Small molecules identified in human fecal extracts from a citizen-science gut survey

Stool samples from volunteers in a large citizen-science gut microbiome project were extracted in ethanol and profiled by untargeted reverse-phase liquid chromatography with tandem mass spectrometry. Participants reported varied health status. Feces contain a mix of host-derived, diet-derived and microbially transformed compounds, so a fecal metabolite profile reflects both what people eat and what their gut bacteria do with it.

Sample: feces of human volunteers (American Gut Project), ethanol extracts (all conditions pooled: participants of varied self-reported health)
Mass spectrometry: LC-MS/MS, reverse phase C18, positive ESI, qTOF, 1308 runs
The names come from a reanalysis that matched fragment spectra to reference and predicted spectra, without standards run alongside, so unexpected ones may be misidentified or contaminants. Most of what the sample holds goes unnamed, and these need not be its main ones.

Metabolite	Runs identified in
12-Ketolithocholic acid	420/1308
Tetrahydroharman-3-carboxylic acid	158/1308
Phenylalanine	150/1308
Tyrosine	142/1308
Pantothenic acid	84/1308
Piperine	75/1308

The most widely identified compound, 12-ketolithocholic acid, is a secondary bile acid made when gut bacteria modify host bile acids. Piperine, the pungent alkaloid of black pepper, and tetrahydroharman-3-carboxylic acid, a beta-carboline found in foods and fermented products, point to dietary origin. Matching fragment spectra to libraries captures only a small share of fecal metabolites, so many abundant compounds go unidentified.